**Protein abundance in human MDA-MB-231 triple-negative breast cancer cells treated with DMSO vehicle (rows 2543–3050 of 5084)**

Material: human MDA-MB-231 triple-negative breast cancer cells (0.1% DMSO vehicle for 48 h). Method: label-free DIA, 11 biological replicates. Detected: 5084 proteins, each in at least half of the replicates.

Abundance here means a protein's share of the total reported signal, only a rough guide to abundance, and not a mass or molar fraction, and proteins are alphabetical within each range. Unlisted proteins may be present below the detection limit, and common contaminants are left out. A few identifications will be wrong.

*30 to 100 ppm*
Alanine--tRNA ligase, mitochondrial (AARS2); Protein AATF (AATF); ATP-binding cassette sub-family C member 3 (ABCC3); ATP-binding cassette sub-family F member 3 (ABCF3); Broad substrate specificity ATP-binding cassette transporter ABCG2 (ABCG2); Palmitoyl-protein thioesterase ABHD10, mitochondrial (ABHD10); sn-1-specific diacylglycerol lipase ABHD11 (ABHD11); Lysophosphatidylserine lipase ABHD12 (ABHD12); Abl interactor 2 (ABI2); Golgi resident protein GCP60 (ACBD3); Apoptotic chromatin condensation inducer in the nucleus (ACIN1); Lysosomal acid phosphatase (ACP2); Acylphosphatase-1 (ACYP1); Disintegrin and metalloproteinase domain-containing protein 10 (ADAM10); ADP-ribosylhydrolase ARH3 (ADPRS); Actin filament-associated protein 1 (AFAP1); ATPase family gene 2 protein homolog A (AFG2A); Glycogen debranching enzyme (AGL); 1-acyl-sn-glycerol-3-phosphate acyltransferase alpha (AGPAT1); 1-acyl-sn-glycerol-3-phosphate acyltransferase delta (AGPAT4); 1-acyl-sn-glycerol-3-phosphate acyltransferase epsilon (AGPAT5); Protein ELYS (AHCTF1); Axin interactor, dorsalization-associated protein (AIDA); Adenylate kinase isoenzyme 6 (AK6); A-kinase anchor protein 8-like (AKAP8L); Proline-rich AKT1 substrate 1 (AKT1S1); Delta-aminolevulinic acid dehydratase (ALAD); Methylmalonate-semialdehyde/malonate-semialdehyde dehydrogenase [acylating], mitochondrial (ALDH6A1).
Chitobiosyldiphosphodolichol beta-mannosyltransferase (ALG1); Ankyrin repeat and LEM domain-containing protein 2 (ANKLE2); Methylthioribulose-1-phosphate dehydratase (APIP); Apolipoprotein L2 (APOL2); RNA helicase aquarius (AQR); ADP-ribosylation factor 5 (ARF5); ADP-ribosylation factor-like protein 6-interacting protein 1 (ARL6IP1); Damage-control phosphatase ARMT1 (ARMT1); cAMP-regulated phosphoprotein 19 (ARPP19); Activating signal cointegrator 1 complex subunit 2 (ASCC2); Argininosuccinate lyase (ASL); Ubiquitin-like modifier-activating enzyme ATG7 (ATG7); Calcium-transporting ATPase type 2C member 1 (ATP2C1); V-type proton ATPase subunit d 1 (ATP6V0D1); V-type proton ATPase subunit D (ATP6V1D); ATP synthase mitochondrial F1 complex assembly factor 1 (ATPAF1); Lipid droplet-regulating VLDL assembly factor AUP1 (AUP1); Beta-1,4-galactosyltransferase 1 (B4GALT1); BPTF-associated chromatin complex component 1 (BACC1); BAR/IMD domain-containing adapter protein 2 (BAIAP2); BAR/IMD domain-containing adapter protein 2-like 1 (BAIAP2L1); Breast cancer anti-estrogen resistance protein 1 (BCAR1); 2-oxoisovalerate dehydrogenase subunit beta, mitochondrial (BCKDHB); Bcl-2-like protein 1 (BCL2L1); BH3-interacting domain death agonist (BID); Lys-63-specific deubiquitinase BRCC36 (BRCC3); BRO1 domain-containing protein BROX (BROX); Transcription factor BTF3 homolog 4 (BTF3L4).
UPF0598 protein C8orf82 (C8orf82); Calcium-regulated heat-stable protein 1 (CARHSP1); Caspase-7 (CASP7); Chromobox protein homolog 1 (CBX1); Coiled-coil and C2 domain-containing protein 1A (CC2D1A); Coiled-coil domain-containing protein 43 (CCDC43); Mitochondrial potassium channel (CCDC51); Vacuolar fusion protein CCZ1 homolog B (CCZ1B/CCZ1); CD276 antigen (CD276); Membrane cofactor protein (CD46); CD82 antigen (CD82); Cytidine deaminase (CDA); Cell division cycle protein 16 homolog (CDC16); Cell division cycle protein 27 homolog (CDC27); Cyclin-dependent kinase 5 (CDK5); CDK5 regulatory subunit-associated protein 3 (CDK5RAP3); Cyclin-dependent kinase 6 (CDK6); Threonylcarbamoyladenosine tRNA methylthiotransferase (CDKAL1); CDKN2A-interacting protein (CDKN2AIP); CCAAT/enhancer-binding protein beta (CEBPB); Craniofacial development protein 1 (CFDP1); Chitinase domain-containing protein 1 (CHID1); Charged multivesicular body protein 4a (CHMP4A); Charged multivesicular body protein 4b (CHMP4B); Chromatin target of PRMT1 protein (CHTOP); Cold-inducible RNA-binding protein (CIRBP); CLIP-associating protein 1 (CLASP1); CLIP-associating protein 2 (CLASP2).
CAP-Gly domain-containing linker protein 1 (CLIP1); CXADR-like membrane protein (CLMP); ATP-dependent Clp protease proteolytic subunit, mitochondrial (CLPP); N-acylneuraminate cytidylyltransferase (CMAS); CKLF-like MARVEL transmembrane domain-containing protein 6 (CMTM6); CCHC-type zinc finger nucleic acid binding protein (CNBP); CCR4-NOT transcription complex subunit 3 (CNOT3); CCR4-NOT transcription complex subunit 9 (CNOT9); Protein canopy homolog 3 (CNPY3); Cytochrome c oxidase assembly factor 6 homolog (COA6); Collagen alpha-1(VII) chain (COL7A1); COP9 signalosome complex subunit 7b (COPS7B); Ubiquinone biosynthesis monooxygenase COQ6, mitochondrial (COQ6); Coronin-7 (CORO7); Cyclic AMP-responsive element-binding protein 1 (CREB1); Cysteine-rich protein 2 (CRIP2); Crooked neck-like protein 1 (CRNKL1); Casein kinase I isoform delta (CSNK1D); Casein kinase II subunit alpha' (CSNK2A2); Cysteine and glycine-rich protein 2 (CSRP2); Lysosomal protective protein (CTSA); Cullin-2 (CUL2); Copper homeostasis protein cutC homolog (CUTC); Spliceosome-associated protein CWC27 homolog (CWC27); Uncharacterized protein CXorf38 (CXorf38); Cytochrome b5 (CYB5A); Dystroglycan 1 (DAG1); Acyl-CoA-binding protein (DBI).
DDB1- and CUL4-associated factor 7 (DCAF7); m7GpppX diphosphatase (DCPS); Dynactin subunit 5 (DCTN5); Probable ATP-dependent RNA helicase DDX20 (DDX20); ATP-dependent RNA helicase DDX24 (DDX24); Decreased expression in renal and prostate cancer protein (DERPC); Dihydroorotate dehydrogenase (quinone), mitochondrial (DHODH); Pre-mRNA-splicing factor ATP-dependent RNA helicase DHX16 (DHX16); ATP-dependent DNA/RNA helicase DHX36 (DHX36); Pre-mRNA-splicing factor ATP-dependent RNA helicase PRP16 (DHX38); Diablo IAP-binding mitochondrial protein (DIABLO); Disks large homolog 1 (DLG1); DnaJ homolog subfamily B member 4 (DNAJB4); Deoxynucleotidyltransferase terminal-interacting protein 2 (DNTTIP2); Dedicator of cytokinesis protein 7 (DOCK7); Protein C-mannosyl-transferase DPY19L1 (DPY19L1); Dihydropyrimidine dehydrogenase [NADP(+)] (DPYD); Desmoplakin (DSP); Dual specificity protein phosphatase 12 (DUSP12); Enhancer of mRNA-decapping protein 3 (EDC3); EGF-like repeat and discoidin I-like domain-containing protein 3 (EDIL3); eIF-2-alpha kinase GCN2 (EIF2AK4); Eukaryotic translation initiation factor 2D (EIF2D); EARP and GARP complex-interacting protein 1 (EIPR1); ELMO domain-containing protein 2 (ELMOD2); Elongator complex protein 2 (ELP2); Echinoderm microtubule-associated protein-like 4 (EML4); Transcription and mRNA export factor ENY2 (ENY2).
EGF domain-specific O-linked N-acetylglucosamine transferase (EOGT); Band 4.1-like protein 2 (EPB41L2); Epidermal growth factor receptor substrate 15-like 1 (EPS15L1); Receptor tyrosine-protein kinase erbB-2 (ERBB2); Exocyst complex component 1 (EXOC1); Exocyst complex component 5 (EXOC5); Exostosin-like 2 (EXTL2); Acyl-CoA (8-3)-desaturase (FADS1); Oxaloacetate tautomerase FAHD2A, mitochondrial (FAHD2A); Protein FAM234A (FAM234A); Protein FAM91A1 (FAM91A1); FAST kinase domain-containing protein 2, mitochondrial (FASTKD2); F-box/LRR-repeat protein 18 (FBXL18); Fibroblast growth factor 2 (FGF2); FLYWCH family member 2 (FLYWCH2); Formin-like protein 1 (FMNL1); Fibronectin type-III domain-containing protein 3A (FNDC3A); Protein farnesyltransferase/geranylgeranyltransferase type-1 subunit alpha (FNTA); Protein furry homolog-like (FRYL); tRNA (cytidine(32)/guanosine(34)-2'-O)-methyltransferase (FTSJ1); RNA-binding protein FXR2 (FXR2); Cyclin-G-associated kinase (GAK); Polypeptide N-acetylgalactosaminyltransferase 5 (GALNT5); Transcriptional repressor p66-alpha (GATAD2A); Glutamate--cysteine ligase catalytic subunit (GCLC); Glycine cleavage system H protein, mitochondrial (GCSH); Guanine deaminase (GDA); Gem-associated protein 5 (GEMIN5).
Gem-associated protein 6 (GEMIN6); Gap junction alpha-1 protein (GJA1); Alpha-galactosidase A (GLA); Glutaredoxin-related protein 5, mitochondrial (GLRX5); GDP-mannose 4,6 dehydratase (GMDS); GMP reductase 2 (GMPR2); Guanine nucleotide-binding protein subunit alpha-15 (GNA15); Guanine nucleotide-binding protein G(i) subunit alpha-1 (GNAI1); Guanine nucleotide-binding protein G(q) subunit alpha (GNAQ); Golgin subfamily A member 3 (GOLGA3); Golgin subfamily B member 1 (GOLGB1); Golgi integral membrane protein 4 (GOLIM4); Glycerol-3-phosphate acyltransferase 3 (GPAT3); Gephyrin (GPHN); G-patch domain and KOW motifs-containing protein (GPKOW); GPN-loop GTPase 1 (GPN1); Progranulin (GRN); General transcription factor IIF subunit 2 (GTF2F2); Beta-glucuronidase (GUSB); Very-long-chain (3R)-3-hydroxyacyl-CoA dehydratase 2 (HACD2); Very-long-chain (3R)-3-hydroxyacyl-CoA dehydratase 3 (HACD3); Hydroxyacylglutathione hydrolase, mitochondrial (HAGH); Histidine--tRNA ligase, mitochondrial (HARS2); 5'-deoxynucleotidase HDDC2 (HDDC2); 3-hydroxyisobutyryl-CoA hydrolase, mitochondrial (HIBCH); HIG1 domain family member 1A, mitochondrial (HIGD1A); Abasic site processing protein HMCES (HMCES); Hydroxymethylglutaryl-CoA synthase, cytoplasmic (HMGCS1).
Heme oxygenase 2 (HMOX2); Putative heat shock protein HSP 90-beta 4 (HSP90AB4P); Heat shock 70 kDa protein 13 (HSPA13); 17S U2 SnRNP complex component HTATSF1 (HTATSF1); Serine protease HTRA3 (HTRA3); Protein-S-isoprenylcysteine O-methyltransferase (ICMT); Isopentenyl-diphosphate Delta-isomerase 1 (IDI1); Insulin-like growth factor-binding protein 4 (IGFBP4); Inverted formin-2 (INF2); Integrator complex subunit 13 (INTS13); Importin-11 (IPO11); Ras GTPase-activating-like protein IQGAP3 (IQGAP3); Interferon regulatory factor 3 (IRF3); Pre-mRNA-splicing factor ISY1 homolog (ISY1); Inositol-tetrakisphosphate 1-kinase (ITPK1); Inositol 1,4,5-trisphosphate-gated calcium channel ITPR1 (ITPR1); Inositol 1,4,5-trisphosphate-gated calcium channel ITPR3 (ITPR3); Protein IWS1 homolog (IWS1); Protein JTB (JTB); Transcription factor JunB (JUNB); Lysine-specific demethylase 2A (KDM2A); Lysine-specific demethylase 3B (KDM3B); 3-ketodihydrosphingosine reductase (KDSR); Kelch-like ECH-associated protein 1 (KEAP1); Small kinetochore-associated protein (KNSTRN); LINE-1 retrotransposable element ORF1 protein (L1RE1); Serine beta-lactamase-like protein LACTB, mitochondrial (LACTB); Endoribonuclease LACTB2 (LACTB2).
Ragulator complex protein LAMTOR1 (LAMTOR1); La-related protein 4B (LARP4B); La-related protein 7 (LARP7); Lysocardiolipin acyltransferase 1 (LCLAT1); DNA ligase 3 (LIG3); LIM domain-containing protein 1 (LIMD1); Protein lin-7 homolog C (LIN7C); VIP36-like protein (LMAN2L); Limb region 1 protein homolog (LMBR1); Lipoma-preferred partner (LPP); Alpha-2-macroglobulin receptor-associated protein (LRPAP1); U6 snRNA-associated Sm-like protein LSm1 (LSM1); Protein LSM14 homolog A (LSM14A); Luc7-like protein 3 (LUC7L3); LYR motif-containing protein 2 (LYRM2); Complex III assembly factor LYRM7 (LYRM7); ADP-ribose glycohydrolase MACROD1 (MACROD1); Melanoma-associated antigen B2 (MAGEB2); MAP kinase-activated protein kinase 3 (MAPKAPK3); Microtubule-associated protein RP/EB family member 2 (MAPRE2); E3 ubiquitin-protein ligase MARCHF5 (MARCHF5); Cell surface glycoprotein MUC18 (MCAM); Methylcrotonoyl-CoA carboxylase subunit alpha, mitochondrial (MCCC1); Induced myeloid leukemia cell differentiation protein Mcl-1 (MCL1); Midasin (MDN1); Mediator of RNA polymerase II transcription subunit 16 (MED16); Mediator of RNA polymerase II transcription subunit 24 (MED24); tRNA (guanine-N(7)-)-methyltransferase (METTL1).
eEF1A lysine and N-terminal methyltransferase (METTL13); Microfibrillar-associated protein 1 (MFAP1); Mitofusin-2 (MFN2); MICAL-like protein 1 (MICALL1); Mitochondrial intermediate peptidase (MIPEP); Protein MIX23 (MIX23); ER membrane protein complex subunit 5 (MMGT1); Methylmalonyl-CoA mutase, mitochondrial (MMUT); U3 small nucleolar ribonucleoprotein protein MPP10 (MPHOSPH10); M-phase phosphoprotein 6 (MPHOSPH6); Myelin protein zero-like protein 1 (MPZL1); Large ribosomal subunit protein bL12m (MRPL12); Large ribosomal subunit protein uL15m (MRPL15); Large ribosomal subunit protein uL3m (MRPL3); Large ribosomal subunit protein mL46 (MRPL46); Large ribosomal subunit protein mL48 (MRPL48); Large ribosomal subunit protein mL50 (MRPL50); Large ribosomal subunit protein mL53 (MRPL53); Large ribosomal subunit protein bL9m (MRPL9); Small ribosomal subunit protein uS10m (MRPS10); Small ribosomal subunit protein uS3m (MRPS24); Small ribosomal subunit protein mS25 (MRPS25); Small ribosomal subunit protein mS31 (MRPS31); Small ribosomal subunit protein uS5m (MRPS5); Small ribosomal subunit protein uS9m (MRPS9); Ribosome-recycling factor, mitochondrial (MRRF); DNA mismatch repair protein Msh6 (MSH6); Protein misato homolog 1 (MSTO1).
Diphosphomevalonate decarboxylase (MVD); Unconventional myosin-IXb (MYO9B); Alpha-N-acetylgalactosaminidase (NAGA); Alpha-N-acetylglucosaminidase (NAGLU); Gamma-soluble NSF attachment protein (NAPG); Asparaginyl-tRNA synthetase (NARS2); Nucleoporin NDC1 (NDC1); NADH dehydrogenase [ubiquinone] 1 alpha subcomplex subunit 5 (NDUFA5); NADH dehydrogenase [ubiquinone] 1 alpha subcomplex assembly factor 3 (NDUFAF3); NADH dehydrogenase [ubiquinone] 1 beta subcomplex subunit 1 (NDUFB1); Nectin-2 (NECTIN2); Serine/threonine-protein kinase Nek9 (NEK9); Negative elongation factor B (NELFB); Negative elongation factor C/D (NELFCD); Negative elongation factor E (NELFE); NFU1 iron-sulfur cluster scaffold homolog, mitochondrial (NFU1); NHL repeat-containing protein 2 (NHLRC2); H/ACA ribonucleoprotein complex subunit 2 (NHP2); Notchless protein homolog 1 (NLE1); Nucleolar protein 10 (NOL10); U3 small nucleolar RNA-associated protein NOL7 (NOL7); Polynucleotide 5'-hydroxyl-kinase NOL9 (NOL9); H/ACA ribonucleoprotein complex subunit 3 (NOP10); Nucleolar protein 16 (NOP16); Nitric oxide synthase-interacting protein (NOSIP); RNA-binding protein Nova-1 (NOVA1/NOVA2); NPC intracellular cholesterol transporter 1 (NPC1); Nucleoplasmin-3 (NPM3).
Glucocorticoid receptor (NR3C1); Nuclear receptor-binding protein (NRBP1); Neuropilin-1 (NRP1); 28S rRNA (cytosine-C(5))-methyltransferase (NSUN5); 5'(3')-deoxyribonucleotidase, cytosolic type (NT5C); 7-methylguanosine phosphate-specific 5'-nucleotidase (NT5C3B); Cytosolic Fe-S cluster assembly factor NUBP2 (NUBP2); Nucleobindin-2 (NUCB2); Nuclear ubiquitous casein and cyclin-dependent kinase substrate 1 (NUCKS1); U8 snoRNA-decapping enzyme (NUDT16); Acyl-coenzyme A diphosphatase NUDT19 (NUDT19); Bis(5'-nucleosyl)-tetraphosphatase [asymmetrical] (NUDT2); ADP-ribose pyrophosphatase, mitochondrial (NUDT9); FMR1-interacting protein NUFIP2 (NUFIP2); Nucleoporin NUP35 (NUP35); Nuclear pore glycoprotein p62 (NUP62); 2'-5'-oligoadenylate synthase 3 (OAS3); Protein odr-4 homolog (ODR4); Oxysterol-binding protein-related protein 5 (OSBPL5); Oxysterol-binding protein-related protein 9 (OSBPL9); Ubiquitin thioesterase otulin (OTULIN); Esterase OVCA2 (OVCA2); Protein PALS2 (PALS2); Mitochondrial import inner membrane translocase subunit TIM16 (PAM16); Beta-parvin (PARVB); POZ-, AT hook-, and zinc finger-containing protein 1 (PATZ1); Ethanolamine-phosphate cytidylyltransferase (PCYT2); PDZ and LIM domain protein 2 (PDLIM2).
PDZ and LIM domain protein 3 (PDLIM3); Protein pelota homolog (PELO); Peroxisomal membrane protein PEX14 (PEX14); Glucose 1,6-bisphosphate synthase (PGM2L1); Phosphorylated adapter RNA export protein (PHAX); Pleckstrin homology-like domain family B member 2 (PHLDB2); GPI-anchor transamidase (PIGK); GPI-anchor transamidase component PIGS (PIGS); GPI-anchor transamidase component PIGU (PIGU); PIH1 domain-containing protein 1 (PIH1D1); Phosphatidylinositol 5-phosphate 4-kinase type-2 alpha (PIP4K2A); Plastin-1 (PLS1); Plexin-A1 (PLXNA1); Xaa-Arg dipeptidase (PM20D2); DNA-directed RNA polymerases I and III subunit RPAC2 (POLR1D); DNA-directed RNA polymerase I subunit RPA49 (POLR1E); DNA-directed RNA polymerase I subunit RPA43 (POLR1F); DNA-directed RNA polymerase II subunit RPB7 (POLR2G); Nuclear envelope pore membrane protein POM 121C (POM121C); Ribonuclease P protein subunit p29 (POP4); Peptidyl-prolyl cis-trans isomerase E (PPIE); Protein phosphatase 1F (PPM1F); Serine/threonine-protein phosphatase 2A catalytic subunit alpha isoform (PPP2CA); Serine/threonine-protein phosphatase 4 catalytic subunit (PPP4C); Serine/threonine-protein phosphatase 4 regulatory subunit 2 (PPP4R2); Serine/threonine-protein phosphatase 6 regulatory subunit 3 (PPP6R3); Peptidylprolyl isomerase domain and WD repeat-containing protein 1 (PPWD1); cAMP-dependent protein kinase type I-alpha regulatory subunit (PRKAR1A).
Interferon-inducible double-stranded RNA-dependent protein kinase activator A (PRKRA); Protein PRRC2B (PRRC2B); PSME3-interacting protein (PSME3IP1); Proteasome assembly chaperone 3 (PSMG3); Prostaglandin reductase 1 (PTGR1); Tyrosine-protein phosphatase non-receptor type 2 (PTPN2); Tyrosine-protein phosphatase non-receptor type 23 (PTPN23); Receptor-type tyrosine-protein phosphatase alpha (PTPRA); Receptor-type tyrosine-protein phosphatase F (PTPRF); Transcriptional regulator protein Pur-beta (PURB); Transcriptional regulator QRICH1 (QRICH1); Queuine tRNA-ribosyltransferase accessory subunit 2 (QTRT2); Ras-related protein Rab-33B (RAB33B); Ras-related protein Rab-5B (RAB5B); Rab GTPase-activating protein 1 (RABGAP1); Ankycorbin (RAI14); Splicing factor 45 (RBM17); RNA-binding protein 4 (RBM4); Retinol dehydrogenase 14 (RDH14); Replication factor C subunit 1 (RFC1); Replication factor C subunit 3 (RFC3); Rho-related GTP-binding protein RhoB (RHOB); E3 ubiquitin-protein ligase RING1 (RING1); Receptor-interacting serine/threonine-protein kinase 4 (RIPK4); Regulator of microtubule dynamics protein 3 (RMDN3); Replication protein A 32 kDa subunit (RPA2); RNA polymerase II-associated protein 3 (RPAP3); Ribosomal protein eL42-like (RPL36AL).
Ribonuclease P protein subunit p25-like protein (RPP25L); Regulation of nuclear pre-mRNA domain-containing protein 2 (RPRD2); Ras-related GTP-binding protein C (RRAGC); Ras-related protein R-Ras2 (RRAS2); Ribonucleoside-diphosphate reductase subunit M2 (RRM2); Ribosomal RNA processing protein 1 homolog A (RRP1); RRP15-like protein (RRP15); Deoxynucleoside triphosphate triphosphohydrolase SAMHD1 (SAMHD1); NAD(+) hydrolase SARM1 (SARM1); Protein strawberry notch homolog 1 (SBNO1); Secretory carrier-associated membrane protein 2 (SCAMP2); Serine dehydratase-like (SDSL); Protein transport protein Sec24A (SEC24A); Protein transport protein Sec61 subunit gamma (SEC61G); Translocation protein SEC62 (SEC62); Selenoprotein F (SELENOF); Ethanolaminephosphotransferase 1 (SELENOI); Thioredoxin reductase-like selenoprotein T (SELENOT); Semaphorin-3C (SEMA3C); Small EDRK-rich factor 2 (SERF2); Actin-histidine N-methyltransferase (SETD3); Sphingosine-1-phosphate lyase 1 (SGPL1); Adapter SH3BGRL (SH3BGRL); Endophilin-B2 (SH3GLB2); S-phase kinase-associated protein 1 (SKP1); Solute carrier family 25 member 32 (SLC25A32); Zinc transporter 7 (SLC30A7); Choline transporter-like protein 1 (SLC44A1).
Solute carrier family 67 member A1 (SLC67A1); Sodium- and chloride-dependent taurine transporter (SLC6A6); Small acidic protein (SMAP); SWI/SNF complex subunit SMARCC2 (SMARCC2); Synaptosomal-associated protein 23 (SNAP23); Synaptosomal-associated protein 29 (SNAP29); Beta-1-syntrophin (SNTB1); Sorting nexin-27 (SNX27); Sorting nexin-5 (SNX5); Spartin (SPART); Kinetochore protein Spc25 (SPC25); Serine palmitoyltransferase 1 (SPTLC1); Serine palmitoyltransferase 2 (SPTLC2); Splicing regulatory glutamine/lysine-rich protein 1 (SREK1); Serine/arginine-rich splicing factor 11 (SRSF11); Serine/arginine-rich splicing factor 4 (SRSF4); RNA polymerase II subunit A C-terminal domain phosphatase SSU72 (SSU72); Signal transducing adapter molecule 1 (STAM); Signal transducing adapter molecule 2 (STAM2); Double-stranded RNA-binding protein Staufen homolog 2 (STAU2); Serine/threonine-protein kinase 4 (STK4); Striatin (STRN); Syntaxin-5 (STX5); Formylglycine-generating enzyme (SUMF1); Transcription elongation factor SPT5 (SUPT5H); Sushi domain-containing protein 5 (SUSD5); Transforming acidic coiled-coil-containing protein 1 (TACC1); TBC1 domain family member 2A (TBC1D2).
Tubulin-specific chaperone C (TBCC); TRPM8 channel-associated factor 1 (TCAF1); Transcription elongation factor A protein 2 (TCEA2); Testis-expressed protein 264 (TEX264); THUMP domain-containing protein 1 (THUMPD1); Mitochondrial import inner membrane translocase subunit Tim17-B (TIMM17B); Metalloproteinase inhibitor 1 (TIMP1); Tight junction protein 2 (TJP2); Transmembrane protein 11, mitochondrial (TMEM11); Transmembrane protein 263 (TMEM263); Transmembrane protein 41B (TMEM41B); Protein O-mannosyl-transferase TMTC3 (TMTC3); Thioredoxin-related transmembrane protein 4 (TMX4); Tumor necrosis factor alpha-induced protein 2 (TNFAIP2); Toll-interacting protein (TOLLIP); Torsin-1A-interacting protein 2 (TOR1AIP2); Tripeptidyl-peptidase 1 (TPP1); Trafficking protein particle complex subunit 1 (TRAPPC1); Trafficking protein particle complex subunit 2 (TRAPPC2/TRAPPC2B); E3 ubiquitin-protein ligase TRIM21 (TRIM21); Cdc42-interacting protein 4 (TRIP10); Telomerase RNA component interacting RNase (TRIR); tRNA (guanine(37)-N(1))-methyltransferase (TRMT5); tRNA (adenine(58)-N(1))-methyltransferase catalytic subunit TRMT61A (TRMT61A); U5 small nuclear ribonucleoprotein TSSC4 (TSSC4); Uveal autoantigen with coiled-coil domains and ankyrin repeats (UACA); Ubiquitin-associated domain-containing protein 2 (UBAC2); Ubiquitin-associated protein 2 (UBAP2).
(E3-independent) E2 ubiquitin-conjugating enzyme (UBE2O); Ubiquitin-conjugating enzyme E2 T (UBE2T); Ubiquitin-protein ligase E3A (UBE3A); Ubiquitin conjugation factor E4 A (UBE4A); Ubiquitin-like protein 4A (UBL4A); E3 ubiquitin-protein ligase UBR1 (UBR1); E3 ubiquitin-protein ligase UBR5 (UBR5); UBX domain-containing protein 4 (UBXN4); E3 ubiquitin-protein ligase UHRF1 (UHRF1); Ubiquinol-cytochrome c reductase complex assembly factor 2 (UQCC2); Ubiquitin carboxyl-terminal hydrolase 15 (USP15); Ubiquitin carboxyl-terminal hydrolase 47 (USP47); Something about silencing protein 10 (UTP3); Protein virilizer homolog (VIRMA); Vitamin K epoxide reductase complex subunit 1-like protein 1 (VKORC1L1); Intermembrane lipid transfer protein VPS13C (VPS13C); Vacuolar protein sorting-associated protein 16 homolog (VPS16); Vacuolar protein-sorting-associated protein 25 (VPS25); Vacuolar protein sorting-associated protein 45 (VPS45); Wings apart-like protein homolog (WAPL); WASH complex subunit 5 (WASHC5); WD repeat and HMG-box DNA-binding protein 1 (WDHD1); WD repeat-containing protein 75 (WDR75); Serine/threonine-protein kinase WNK1 (WNK1); Tyrosine--tRNA ligase, mitochondrial (YARS2); Protein YIPF4 (YIPF4); YLP motif-containing protein 1 (YLPM1); Threonylcarbamoyl-AMP synthase (YRDC).
Zinc finger CCCH domain-containing protein 11A (ZC3H11A); Zinc finger CCCH domain-containing protein 14 (ZC3H14); Zinc finger CCHC domain-containing protein 8 (ZCCHC8); Zinc finger protein ZPR1 (ZPR1).